**SM**

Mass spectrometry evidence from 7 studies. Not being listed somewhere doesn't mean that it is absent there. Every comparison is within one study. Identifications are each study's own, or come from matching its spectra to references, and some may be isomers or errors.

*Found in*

* blood serum (Homo sapiens)  2 studies
* blood (Homo sapiens)  1 study
* blood plasma (Homo sapiens)  1 study
* liver (Mus musculus)  1 study
* kidney (Mus musculus)  1 study
* small intestine (Mus musculus)  1 study

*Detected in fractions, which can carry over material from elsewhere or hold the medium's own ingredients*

* egg, lipid extract (Apis mellifera)  1 study